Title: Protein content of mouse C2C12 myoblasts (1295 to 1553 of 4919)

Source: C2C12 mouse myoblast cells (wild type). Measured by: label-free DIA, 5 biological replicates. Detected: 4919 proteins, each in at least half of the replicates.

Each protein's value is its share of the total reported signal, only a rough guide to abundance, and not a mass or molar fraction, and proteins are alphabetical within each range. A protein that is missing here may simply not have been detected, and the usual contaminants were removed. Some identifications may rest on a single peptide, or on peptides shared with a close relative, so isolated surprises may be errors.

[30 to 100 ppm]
Abhd12
Acin1
Acp2
Acsl4
Agk
Ahsa2
Aldh16a1
Aldh1l2
Ampd3
Anapc1
Ap3s1
Arf5
Arfgap2
Arfgap3
Arglu1
Arhgef2
Arpp19
Asah1
Aspscr1
Atad3a
Atg7
Atp11c
Atp1b3
Atp5if1
Atp5mj
Atp6v1g1
Atxn2l
Bak1
Bles03
Blmh
Bop1
Brix1
Cab39
Camk2d
Capn1
Ccar1
Ccdc6
Cd82
Celf1
Chd4
Chordc1
Clpp
Cltb
Commd3
Cops7a
Cpt1a
Creld2
Crkl
Csnk2a1
Csrp2
Cstf3
Cul1
Cul4b
Cyp51a1
Dad1
Dap
Dbnl
Dcakd
Ddx19a
Ddx23
Ddx27
Ddx42
Dek
Denr
Dhrs7b
Dhx36
Dis3
Dkc1
Dnajb1
Dnajb11
Dock7
Dohh
Dpy30
Dus3l
Dynlrb1
Ech1
Echs1
Eci1
Edf1
Eif2b5
Elp1
Elp3
Eny2
Ephb2/Epha7
Erh
Ero1a
Etfdh
Exoc5
Exosc8
Far1
Farp1
Fip1l1
Fkbp5
Flot2
Gba1
Gga1
Gng12
H6pd
Heatr1
Hmox1
Hnrnph2
Ier3ip1
Ikbip
Inf2
Isyna1
Itgav
Kntc1
Kpna3
Lamb1
Lamc1
Lcmt1
Lig1
Lman2
Lrpap1
Lrrc40
Lrrc47
Lsm7
Luc7l
Luc7l2
Ly6c1
Magoh/Magohb
Map2k2
Map4k5
Mapre3
Mavs
Mcu
Me2
Mical1
Mob1b/Mob1a
Mt1
Mtarc2
Mtfr1l
Mtrex
Mxra7
Naa25
Naa50
Nampt
Nars2
Naxe
Ncapd2
Ncapg
Ndufa6
Ndufa8
Ndufa9
Ndufb10
Ndufb8
Ndufc2
Ndufs2
Ndufv2
Nifk
Nit2
Nkrf
Npm3
Nucks1
Nudt2
Numb
Oga
Opa1
Papss1
Parp3
Parvb
Pcbd2
Pcmt1
Pcyt1a
Pdcd5
Pdcl3
Pelp1
Pgam5
Phf5a
Pir
Pitrm1
Plbd2
Plxnb2
Pofut2
Poglut2
Ppm1b
Ppp1r12a
Ppp2ca
Ppp2r5c
Ppp6c
Praf2
Prkar1a
Prpf6
Psme3
Psmg1
Psmg3
Pspc1
Rabif
Rai14
Ranbp3
Rasa1
Rbfox2
Rbms2
Rida
Rock1
Rpa2
Rpl22l1
Rras
Rsl1d1
RtcA
Safb
Safb2
Sart1
Sart3
Scamp4
Scpep1
Sec24d
Sf3a2
Sgpp1
Slc15a4
Slc16a1
Slc25a10
Smarcc2
Smu1
Sntb2
Sptan1
Srp68
Srp72
Srpk1
Srsf10
Srsf5
Srsf9
Ssbp1
Stat3
Strn4
Stx12
Stx7
Stxbp1
Supt6h
Tax1bp3
Tbcd
Tbck
Thoc1
Timm9
Tm9sf2
Tmed5
Tmed7
Tnks1bp1
Tnpo3
Tomm22
Trim16
Trim3
Ube3c
Ubl4a
Ublcp1
Ubqln2
Ubr1
Vamp8
Vapb
Vasp
Vti1b
Vwa5a
Wdr3
Wdr70
Wnk1
Xpo7
Ykt6
Yme1l1
Znrd2